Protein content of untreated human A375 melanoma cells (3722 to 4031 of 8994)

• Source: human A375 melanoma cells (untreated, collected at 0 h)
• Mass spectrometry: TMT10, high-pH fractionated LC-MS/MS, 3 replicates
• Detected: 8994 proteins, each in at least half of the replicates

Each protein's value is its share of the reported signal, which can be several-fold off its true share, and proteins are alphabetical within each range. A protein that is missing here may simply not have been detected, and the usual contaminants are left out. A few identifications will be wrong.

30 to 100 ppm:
symbol,protein_id,name
ABI2,Q9NYB9,Abl interactor 2
ACBD6,Q9BR61,Acyl-CoA-binding domain-containing protein 6
ACSF2,Q96CM8,"Medium-chain acyl-CoA ligase ACSF2, mitochondrial"
ACTR5,Q9H9F9,Actin-related protein 5
AFAP1,Q8N556,Actin filament-associated protein 1
AFAP1L2,Q8N4X5,Actin filament-associated protein 1-like 2
AFF4,Q9UHB7,AF4/FMR2 family member 4
AFG2B,Q9BVQ7,ATPase family gene 2 protein homolog B
AK6,Q9Y3D8,Adenylate kinase isoenzyme 6
AKR1C3,P42330,Aldo-keto reductase family 1 member C3
ALKBH5,Q6P6C2,RNA demethylase ALKBH5
AMOTL1,Q8IY63,Angiomotin-like protein 1
ANK3,Q12955,Ankyrin-3
ANO1,Q5XXA6,Anoctamin-1
APAF1,O14727,Apoptotic protease-activating factor 1
APOL2,J3KQL8,Apolipoprotein L2
APTX,Q7Z2E3,Aprataxin
ARAP3,Q8WWN8,"Arf-GAP with Rho-GAP domain, ANK repeat and PH domain-containing protein 3"
ARFIP2,P53365,Arfaptin-2
ARK2N,Q96B23,Protein ARK2N
ARL14EP,Q8N8R7,ARL14 effector protein
ARNT,P27540,Aryl hydrocarbon receptor nuclear translocator
ARRB2,P32121,Beta-arrestin-2
ASCC2,Q9H1I8,Activating signal cointegrator 1 complex subunit 2
ASPM,Q8IZT6,Abnormal spindle-like microcephaly-associated protein
ATG4B,Q9Y4P1,Cysteine protease ATG4B
ATPAF1,Q5TC12,ATP synthase mitochondrial F1 complex assembly factor 1
AURKA,O14965,Aurora kinase A
AVEN,Q9NQS1,Cell death regulator Aven
AVL9,Q8NBF6,Late secretory pathway protein AVL9 homolog
BAP1,Q92560,Ubiquitin carboxyl-terminal hydrolase BAP1
BCL9L,Q86UU0,B-cell CLL/lymphoma 9-like protein
BRD1,O95696,Bromodomain-containing protein 1
BRF1,Q92994,Transcription factor IIIB 90 kDa subunit
C1D,Q13901,Nuclear nucleic acid-binding protein C1D
CARMIL1,Q5VZK9,F-actin-uncapping protein LRRC16A
CASP2,P42575,Caspase-2
CBX4,O00257,E3 SUMO-protein ligase CBX4
CCDC91,Q7Z6B0,Coiled-coil domain-containing protein 91
CCNY,Q8ND76,Cyclin-Y
CD276,Q5ZPR3,CD276 antigen
CD320,Q9NPF0,CD320 antigen
CDK2AP1,O14519,Cyclin-dependent kinase 2-associated protein 1
CDK4,P11802,Cyclin-dependent kinase 4
CDKAL1,Q5VV42,Threonylcarbamoyladenosine tRNA methylthiotransferase
CDYL,Q9Y232,Chromodomain Y-like protein
CGGBP1,Q9UFW8,CGG triplet repeat-binding protein 1
CHCHD2/CHCHD2P9,Q9Y6H1,Coiled-coil-helix-coiled-coil-helix domain-containing protein 2
CHD2,O14647,Chromodomain-helicase-DNA-binding protein 2
CHM,P24386,Rab proteins geranylgeranyltransferase component A 1
CHPF,Q8IZ52,Chondroitin sulfate synthase 2
CIAO1,O76071,Probable cytosolic iron-sulfur protein assembly protein CIAO1
CISD1,Q9NZ45,CDGSH iron-sulfur domain-containing protein 1
CISD3,P0C7P0,"CDGSH iron-sulfur domain-containing protein 3, mitochondrial"
CIZ1,Q9ULV3,Cip1-interacting zinc finger protein
CLASRP,Q8N2M8,CLK4-associating serine/arginine rich protein
CLP1,Q92989,Polyribonucleotide 5'-hydroxyl-kinase Clp1
CLPTM1,O96005,Putative lipid scramblase CLPTM1
CLPTM1L,Q96KA5,Lipid scramblase CLPTM1L
CNOT4,O95628,CCR4-NOT transcription complex subunit 4
COL12A1,Q99715,Collagen alpha-1(XII) chain
COMMD4,Q9H0A8,COMM domain-containing protein 4
COMMD9,Q9P000,COMM domain-containing protein 9
COQ8A,Q8NI60,"Atypical kinase COQ8A, mitochondrial"
CORO2A,Q92828,Coronin-2A
CRLF3,Q8IUI8,Cytokine receptor-like factor 3
CROCC,Q5TZA2,Rootletin
CRYBG3,Q68DQ2,Very large A-kinase anchor protein
CRYZL1,O95825,Quinone oxidoreductase-like protein 1
CSNK1G3,Q9Y6M4,Casein kinase I isoform gamma-3
CWF19L2,Q2TBE0,CWF19-like protein 2
CXorf38,Q8TB03,Uncharacterized protein CXorf38
CXXC1,Q9P0U4,CXXC-type zinc finger protein 1
CYB5B,O43169,Cytochrome b5 type B
DAB2,P98082,Disabled homolog 2
DDX11,Q96FC9,ATP-dependent DNA helicase DDX11
DLGAP4,Q9Y2H0,Disks large-associated protein 4
DMAP1,Q9NPF5,DNA methyltransferase 1-associated protein 1
DNAJB4,Q9UDY4,DnaJ homolog subfamily B member 4
DNAJC21,Q5F1R6,DnaJ homolog subfamily C member 21
DPH2,Q9BQC3,2-(3-amino-3-carboxypropyl)histidine synthase subunit 2
DPH6,Q7L8W6,Diphthine--ammonia ligase
DPYD,Q12882,Dihydropyrimidine dehydrogenase [NADP(+)]
DTX3L,Q8TDB6,E3 ubiquitin-protein ligase DTX3L
EEF2K,O00418,Eukaryotic elongation factor 2 kinase
EHD2,Q9NZN4,EH domain-containing protein 2
EI24,O14681,Etoposide-induced protein 2.4 homolog
EIF4A2,Q14240,Eukaryotic initiation factor 4A-II
ELP6,Q0PNE2,Elongator complex protein 6
EMC10,Q5UCC4,ER membrane protein complex subunit 10
EMC4,Q5J8M3,ER membrane protein complex subunit 4
EMILIN1,Q9Y6C2,EMILIN-1
EPB41L1,Q9H4G0,Band 4.1-like protein 1
ERGIC1,Q969X5,Endoplasmic reticulum-Golgi intermediate compartment protein 1
EXOSC4,Q9NPD3,Exosome complex component RRP41
EYA3,Q99504,Protein phosphatase EYA3
FADS1,O60427,Acyl-CoA (8-3)-desaturase
FAM111B,Q6SJ93,Serine protease FAM111B
FAM114A1,Q8IWE2,Protein NOXP20
FAM118B,Q9BPY3,Protein FAM118B
FAM20B,O75063,Glycosaminoglycan xylosylkinase
FBXO38,Q6PIJ6,F-box only protein 38
FNTA,P49354,Protein farnesyltransferase/geranylgeranyltransferase type-1 subunit alpha
FRA10AC1,Q70Z53,Protein FRA10AC1
GALK1,P51570,Galactokinase
GALK2,Q01415,N-acetylgalactosamine kinase
GCFC2,P16383,Intron Large complex component GCFC2
GEMIN8,Q9NWZ8,Gem-associated protein 8
GET4,Q7L5D6,Golgi to ER traffic protein 4 homolog
GLA,P06280,Alpha-galactosidase A
GLTP,Q9NZD2,Glycolipid transfer protein
GNA13,Q14344,Guanine nucleotide-binding protein subunit alpha-13
GNB1,P62873,Guanine nucleotide-binding protein G(I)/G(S)/G(T) subunit beta-1
GNG5,P63218,Guanine nucleotide-binding protein G(I)/G(S)/G(O) subunit gamma-5
GOLPH3L,Q9H4A5,Golgi phosphoprotein 3-like
GPC1,P35052,Glypican-1
GPS2,Q13227,G protein pathway suppressor 2
GTPBP1,O00178,GTP-binding protein 1
H3BN98,H3BN98,40S ribosomal protein S15a
HAGH,Q16775,"Hydroxyacylglutathione hydrolase, mitochondrial"
HAPLN1,P10915,Hyaluronan and proteoglycan link protein 1
HDAC6,Q9UBN7,Protein deacetylase HDAC6
HEBP1,Q9NRV9,Heme-binding protein 1
HEXIM1,O94992,Protein HEXIM1
HIKESHI,Q53FT3,Protein Hikeshi
HSDL1,Q3SXM5,Inactive hydroxysteroid dehydrogenase-like protein 1
HSP90AB2P,Q58FF8,Putative heat shock protein HSP 90-beta 2
HSPA13,P48723,Heat shock 70 kDa protein 13
INTS11,Q5TA45,Integrator complex subunit 11
INTS2,Q9H0H0,Integrator complex subunit 2
IQSEC1,Q6DN90,IQ motif and SEC7 domain-containing protein 1
IRAK1,P51617,Interleukin-1 receptor-associated kinase 1
ITGA5,P08648,Integrin alpha-5
ITPK1,Q13572,Inositol-tetrakisphosphate 1-kinase
ITPR2,Q14571,"Inositol 1,4,5-trisphosphate-gated calcium channel ITPR2"
ITSN1,Q15811,Intersectin-1
JMJD6,Q6NYC1,Bifunctional arginine demethylase and lysyl-hydroxylase JMJD6
KAT2A,Q92830,Histone acetyltransferase KAT2A
KEAP1,Q14145,Kelch-like ECH-associated protein 1
KHDC4,Q7Z7F0,KH homology domain-containing protein 4
KPNA4,O00629,Importin subunit alpha-3
LANCL2,Q9NS86,LanC-like protein 2
LPP,Q93052,Lipoma-preferred partner
LPXN,O60711,Leupaxin
LRRC57,Q8N9N7,Leucine-rich repeat-containing protein 57
LRRC8A,Q8IWT6,Volume-regulated anion channel subunit LRRC8A
LSM8,O95777,U6 snRNA-associated Sm-like protein LSm8
M0QYT0,M0QYT0,RRM domain-containing protein
MACIR,Q96GV9,Macrophage immunometabolism regulator
MAOB,P27338,Amine oxidase [flavin-containing] B
MCCC1,Q96RQ3,"Methylcrotonoyl-CoA carboxylase subunit alpha, mitochondrial"
MCRIP1,C9JLW8,Mapk-regulated corepressor-interacting protein 1
MECP2,P51608,Methyl-CpG-binding protein 2
MED29,Q9NX70,Mediator of RNA polymerase II transcription subunit 29
MMGT1,Q8N4V1,ER membrane protein complex subunit 5
MPI,P34949,Mannose-6-phosphate isomerase
MRGBP,Q9NV56,MRG/MORF4L-binding protein
MRPL10,Q7Z7H8,Large ribosomal subunit protein uL10m
MRPL13,Q9BYD1,Large ribosomal subunit protein uL13m
MRPL45,Q9BRJ2,Large ribosomal subunit protein mL45
MRPS12,O15235,Small ribosomal subunit protein uS12m
MRTFB,Q9ULH7,Myocardin-related transcription factor B
MTMR14,Q8NCE2,"Phosphatidylinositol-3,5-bisphosphate 3-phosphatase MTMR14"
MTNAP1,Q9BSJ5,Mitochondrial nucleoid-associated protein 1
NDUFA11,Q86Y39,NADH dehydrogenase [ubiquinone] 1 alpha subcomplex subunit 11
NDUFB3,O43676,NADH dehydrogenase [ubiquinone] 1 beta subcomplex subunit 3
NDUFB6,O95139,NADH dehydrogenase [ubiquinone] 1 beta subcomplex subunit 6
NDUFS5,O43920,NADH dehydrogenase [ubiquinone] iron-sulfur protein 5
NFATC2,Q13469,"Nuclear factor of activated T-cells, cytoplasmic 2"
NFRKB,Q6P4R8,Nuclear factor related to kappa-B-binding protein
NFYC,Q13952,Nuclear transcription factor Y subunit gamma
NHP2,Q9NX24,H/ACA ribonucleoprotein complex subunit 2
NIF3L1,Q9GZT8,NIF3-like protein 1
NISCH,Q9Y2I1,Nischarin
NME7,Q9Y5B8,Nucleoside diphosphate kinase homolog 7
NOPCHAP1,Q8N5I9,NOP protein chaperone 1
NR2F2,P24468,COUP transcription factor 2
NSMCE2,Q96MF7,E3 SUMO-protein ligase NSE2
NSMCE3,Q96MG7,Non-structural maintenance of chromosomes element 3 homolog
NSUN4,Q96CB9,5-cytosine rRNA methyltransferase NSUN4
NT5C3B,Q969T7,7-methylguanosine phosphate-specific 5'-nucleotidase
NTMT1,Q9BV86,N-terminal Xaa-Pro-Lys N-methyltransferase 1
NTPCR,Q9BSD7,Cancer-related nucleoside-triphosphatase
NUDT1,P36639,Oxidized purine nucleoside triphosphate hydrolase
NUDT12,Q9BQG2,NAD-capped RNA hydrolase NUDT12
NUDT15,Q9NV35,Nucleotide triphosphate diphosphatase NUDT15
NUDT9,Q9BW91,"ADP-ribose pyrophosphatase, mitochondrial"
NUMB,P49757,Protein numb homolog
NUP43,Q8NFH3,Nucleoporin Nup43
NUP58,Q9BVL2,Nucleoporin p58/p45
OARD1,Q9Y530,ADP-ribose glycohydrolase OARD1
OBI1,Q5W0B1,ORC ubiquitin ligase 1
OSTF1,Q92882,Osteoclast-stimulating factor 1
PAGE5,Q96GU1,P antigen family member 5
PAK1,Q13153,Serine/threonine-protein kinase PAK 1
PAPOLG,Q9BWT3,Poly(A) polymerase gamma
PCCA,P05165,"Propionyl-CoA carboxylase alpha chain, mitochondrial"
PDLIM2,Q96JY6,PDZ and LIM domain protein 2
PEX1,O43933,Peroxisomal ATPase PEX1
PEX14,O75381,Peroxisomal membrane protein PEX14
PEX19/DCAF8,P40855,Peroxisomal biogenesis factor 19
PHF19,Q5T6S3,PHD finger protein 19
PHF2,O75151,Lysine-specific demethylase PHF2
PHF8,Q9UPP1,Histone lysine demethylase PHF8
PIK3CB,P42338,"Phosphatidylinositol 4,5-bisphosphate 3-kinase catalytic subunit beta isoform"
PIK3R2,O00459,Phosphatidylinositol 3-kinase regulatory subunit beta
PIK3R3,Q92569,Phosphatidylinositol 3-kinase regulatory subunit gamma
PLA2G4A,P47712,Cytosolic phospholipase A2
PLGRKT,Q9HBL7,Plasminogen receptor (KT)
PM20D2,Q8IYS1,Xaa-Arg dipeptidase
PMS2,P54278,Mismatch repair endonuclease PMS2
PNISR,Q8TF01,Arginine/serine-rich protein PNISR
POLB,P06746,DNA polymerase beta
PON2,Q15165,Serum paraoxonase/arylesterase 2
PPM1B,O75688,Protein phosphatase 1B
PPP1R21,Q6ZMI0,Protein phosphatase 1 regulatory subunit 21
PPP3R1,P63098,Calcineurin subunit B type 1
PRXL2A,Q9BRX8,Peroxiredoxin-like 2A
PTBP3,O95758,Polypyrimidine tract-binding protein 3
PTRH2,Q9Y3E5,"Peptidyl-tRNA hydrolase 2, mitochondrial"
QNG1,Q5T6V5,Queuosine 5'-phosphate N-glycosylase/hydrolase
RAB5B,P61020,Ras-related protein Rab-5B
RBMX2,Q9Y388,"RNA-binding motif protein, X-linked 2"
RFT1,Q96AA3,Man(5)GlcNAc(2)-PP-dolichol translocation protein RFT1
RHOG,P84095,Rho-related GTP-binding protein RhoG
RNF25,Q96BH1,E3 ubiquitin-protein ligase RNF25
RPP38,P78345,Ribonuclease P protein subunit p38
RPS6KB1,P23443,Ribosomal protein S6 kinase beta-1
RRN3,Q9NYV6,RNA polymerase I-specific transcription initiation factor RRN3
S100A2,P29034,Protein S100-A2
SAMD9,Q5K651,Sterile alpha motif domain-containing protein 9
SAP30,O75446,Histone deacetylase complex subunit SAP30
SARM1,Q6SZW1,NAD(+) hydrolase SARM1
SBF1,O95248,Myotubularin-related protein 5
SCO1,O75880,"Protein SCO1 homolog, mitochondrial"
SF3B4,Q15427,Splicing factor 3B subunit 4
SF3B5,Q9BWJ5,Splicing factor 3B subunit 5
SH3BP4,Q9P0V3,SH3 domain-binding protein 4
SIRT1,Q96EB6,NAD-dependent protein deacetylase sirtuin-1
SLC12A4,Q9UP95,Solute carrier family 12 member 4
SLC12A7,Q9Y666,Solute carrier family 12 member 7
SLC25A15,Q9Y619,Mitochondrial ornithine transporter 1
SLC25A4,P12235,ADP/ATP translocase 1
SLFN5,Q08AF3,Schlafen family member 5
SMG6,Q86US8,Telomerase-binding protein EST1A
SMYD2,Q9NRG4,N-lysine methyltransferase SMYD2
SMYD5,Q6GMV2,Protein-lysine N-trimethyltransferase SMYD5
SNX7,Q9UNH6,Sorting nexin-7
SNX8,Q9Y5X2,Sorting nexin-8
SPIN2B/SPIN2A,Q9BPZ2,Spindlin-2B
SPRYD4,Q8WW59,SPRY domain-containing protein 4
SRPK2,P78362,SRSF protein kinase 2
SSH1,Q8WYL5,Protein phosphatase Slingshot homolog 1
SSU72,Q9NP77,RNA polymerase II subunit A C-terminal domain phosphatase SSU72
STIM2,Q9P246,Stromal interaction molecule 2
STK26,Q9P289,Serine/threonine-protein kinase 26
STK38,Q15208,Serine/threonine-protein kinase 38
STK38L,Q9Y2H1,Serine/threonine-protein kinase 38-like
STX7,O15400,Syntaxin-7
STXBP2,Q15833,Syntaxin-binding protein 2
SULT1A1/SULT1A2,P50225,Sulfotransferase 1A1
SURF4,O15260,Surfeit locus protein 4
TAF7,Q15545,Transcription initiation factor TFIID subunit 7
TAF9,Q16594,Transcription initiation factor TFIID subunit 9
TAGLN3,Q9UI15,Transgelin-3
TAP2,Q03519,Antigen peptide transporter 2
TBC1D24,Q9ULP9,TBC1 domain family member 24
TDRD3,Q9H7E2,Tudor domain-containing protein 3
TEX264,Q9Y6I9,Testis-expressed protein 264
TGFB1,P01137,Transforming growth factor beta-1 proprotein
THOC7,Q6I9Y2,THO complex subunit 7
TMA16,Q96EY4,Translation machinery-associated protein 16
TMED9,Q9BVK6,Transmembrane emp24 domain-containing protein 9
TMEM165,Q9HC07,Putative divalent cation/proton antiporter TMEM165
TMEM201,Q5SNT2,Transmembrane protein 201
TMEM70,Q9BUB7,"Transmembrane protein 70, mitochondrial"
TMX4,Q9H1E5,Thioredoxin-related transmembrane protein 4
TOP3B,O95985,DNA topoisomerase 3-beta-1
TOR1B,O14657,Torsin-1B
TP53I3,Q53FA7,Quinone oxidoreductase PIG3
TRAPPC11,Q7Z392,Trafficking protein particle complex subunit 11
TRIM26,Q12899,Tripartite motif-containing protein 26
TRIM27,P14373,Zinc finger protein RFP
TRIM47,Q96LD4,E3 ubiquitin-protein ligase TRIM47
TUBB6,Q9BUF5,Tubulin beta-6 chain
TUBGCP4,Q9UGJ1,Gamma-tubulin complex component 4
TUSC3,Q13454,Dolichyl-diphosphooligosaccharide--protein glycosyltransferase subunit TUSC3
TXN2,Q99757,"Thioredoxin, mitochondrial"
UBE2G1,P62253,Ubiquitin-conjugating enzyme E2 G1
UBE2H,P62256,Ubiquitin-conjugating enzyme E2 H
UFSP2,Q9NUQ7,Ufm1-specific protease 2
UGGT2,Q9NYU1,UDP-glucose:glycoprotein glucosyltransferase 2
UROD,P06132,Uroporphyrinogen decarboxylase
VAMP3,Q15836,Vesicle-associated membrane protein 3
VEZF1,Q14119,Vascular endothelial zinc finger 1
VPS41,P49754,Vacuolar protein sorting-associated protein 41 homolog
VSNL1,P62760,Visinin-like protein 1
WDR76,Q9H967,WD repeat-containing protein 76
WIPF2,Q8TF74,WAS/WASL-interacting protein family member 2
WWP2,O00308,NEDD4-like E3 ubiquitin-protein ligase WWP2
YIF1B,Q5BJH7,Protein YIF1B
YTHDF1,Q9BYJ9,YTH domain-containing family protein 1
ZFAND5,O76080,AN1-type zinc finger protein 5
ZFHX3,Q15911,Zinc finger homeobox protein 3
ZFP36L2,P47974,mRNA decay activator protein ZFP36L2
ZFP91,Q96JP5,E3 ubiquitin-protein ligase ZFP91
ZNF106,Q9H2Y7,Zinc finger protein 106
ZNF281,Q9Y2X9,Zinc finger protein 281
ZNF384,Q8TF68,Zinc finger protein 384
ZWILCH,Q9H900,Protein zwilch homolog